# FKBP1B – peptidylprolyl isomerase in Sus scrofa

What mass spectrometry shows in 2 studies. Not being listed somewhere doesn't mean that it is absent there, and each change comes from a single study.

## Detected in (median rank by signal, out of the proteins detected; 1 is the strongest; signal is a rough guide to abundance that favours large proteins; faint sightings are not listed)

liver [#1900 of 5600 (1 study)]
cerebral cortex [#1800 of 4600 (1 study)]
caudate nucleus [#2100 of 5100 (1 study)]